## PHOX2B – Paired mesoderm homeobox protein 2B in Homo sapiens [Q99453]

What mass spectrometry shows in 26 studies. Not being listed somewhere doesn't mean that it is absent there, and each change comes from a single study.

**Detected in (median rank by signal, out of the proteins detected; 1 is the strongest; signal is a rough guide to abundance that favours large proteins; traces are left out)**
MAST109 cells: rank 1400 of 8700 (1 study)
pheochromocytoma cells: rank 930 of 3600 (1 study)
KCNR cells: rank 1500 of 8700 (1 study)
Mast97 cells: rank 1600 of 8700 (1 study)
IMR-32 cells: rank 1100 of 3200 (1 study)
NBL-S cells: rank 1300 of 3900 (1 study)
SH-SY5Y cells: rank 1900 of 7300 (12 studies, middle half 980 to 2700)
BE(2)-C cells: rank 1900 of 5400 (2 studies, 1400 to 2300)
NLF cells: rank 1800 of 3600 (1 study)
SK-N-BE(2)-C cells: rank 2700 of 4700 (1 study)
induced neurons: rank 4200 of 8700 (2 studies, 4100 to 4300)
SUM159PT cells: rank 3500 of 5500 (1 study)
pancreatic neuroendocrine neoplasm: rank 4700 of 7000 (1 study)
fibroblasts (Homo sapiens with Murine respirovirus): rank 5000 of 7300 (1 study)

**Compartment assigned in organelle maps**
endoplasmic reticulum (UniProt gives nucleus): iNeurons

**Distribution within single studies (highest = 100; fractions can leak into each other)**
autonomic ganglia cancer cell lines 100, thyroid cancer cells 3, prostate cancer cell lines 3, soft tissue cancer cell lines 2

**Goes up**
ancestral SARS-CoV-2 (7 days) vs not infected — human Calu-3 lung adenocarcinoma cells — 1.5× (n=3)
day 7 of neuronal induction vs undifferentiated iPSCs — human iPSC-derived cells carrying doxycycline-inducible NGN2, cultured feeder-free — quantified only in Day 7 neurons (n=3)
day 14 of neuronal induction vs undifferentiated iPSCs — human iPSC-derived cells carrying doxycycline-inducible NGN2, cultured feeder-free — quantified only in Day 14 neurons (n=3)
ALKAL2 with lorlatinib vs ALKAL2 alone, 24 h — human NB1 neuroblastoma cells — 3.7× (n=2)
differentiated vs undifferentiated, wild type — human SH-SY5Y neuroblastoma cells — 2.1× (n=3)

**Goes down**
ALKAL2 (24 h) vs untreated — human NB1 neuroblastoma cells — 2.2× (n=2)
FT671 vs DMSO, undifferentiated — human SH-SY5Y neuroblastoma cells — 1.8× (n=3)
retinoic acid in 10% FBS for 6 days vs undifferentiated — human SH-SY5Y neuroblastoma cells — 2.6× (n=3)
retinoic acid then retinoic acid plus TPA in 10% FBS for 6 days vs undifferentiated — human SH-SY5Y neuroblastoma cells — 2.1× (n=3)
retinoic acid in 3% FBS for 6 days vs undifferentiated — human SH-SY5Y neuroblastoma cells — 2.2× (n=3)
VZV infection (22 h) vs uninfected — human SK-N-BE2 neuroblastoma cells — quantified only in uninfected (n=4)
VZV infection (30 h) vs uninfected — human SK-N-BE2 neuroblastoma cells — quantified only in uninfected (n=4)

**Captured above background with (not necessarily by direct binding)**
HA-NPHP4 wild-type pull-down vs HA-GFP alone — anti-HA pull-downs from human SK-N-BE2 neuroblastoma cells expressing HA-tagged proteins — 5.4× (n=4)
HA-NPHP4 S862N pull-down vs HA-GFP alone — anti-HA pull-downs from human SK-N-BE2 neuroblastoma cells expressing HA-tagged proteins — 5.8× (n=4)

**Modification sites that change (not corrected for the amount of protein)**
S75 phosphorylation (Q99453): vincristine vs untreated — human BE(2)-C MYCN-amplified neuroblastoma cells — 2.8× higher (n=3)
S76 phosphorylation (Q99453): vincristine vs untreated — human BE(2)-C MYCN-amplified neuroblastoma cells — 2.6× higher (n=3)